# Gallus gallus HNRNPU, Uncharacterized protein

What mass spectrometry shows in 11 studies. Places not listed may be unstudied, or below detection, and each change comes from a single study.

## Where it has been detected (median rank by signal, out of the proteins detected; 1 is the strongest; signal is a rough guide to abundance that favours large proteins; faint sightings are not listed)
• bursa of Fabricius (Gallus gallus with Reticuloendotheliosis virus)	no. 33 of 5600 (1 study)
• chondrogenic micromass culture	no. 54 of 5900 (1 study)
• midbrain	no. 87 of 5800 (1 study)
• DT40 cells	no. 93 of 5100 (2 studies, 83 to 100)
• embryonic fibroblasts	no. 130 of 2300 (1 study)
• brain	no. 270 of 6300 (1 study)
• skeletal muscle	no. 240 of 1000 (1 study)
• liver	no. 570 of 3300 (2 studies, 500 to 650)
• breast muscle	no. 780 of 1300 (1 study)

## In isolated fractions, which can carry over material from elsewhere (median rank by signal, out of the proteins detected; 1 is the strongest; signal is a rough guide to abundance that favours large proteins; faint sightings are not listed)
• DT40 cells, chromatin	no. 31 of 4200 (1 study)

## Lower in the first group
• day 15 vs day 1 of chondrogenic culture, in chondrogenic micromass cultures from chicken embryonic limb bud chondroprogenitor cells: 1.7× (n=3)

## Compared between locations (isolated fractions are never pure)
• migrasomes (collagen) vs cell body, in Gallus gallus embryo cells: 2.7× lower (n=3)
• migrasomes (trypsin) vs cell body, in Gallus gallus embryo cells: 2.7× lower (n=2)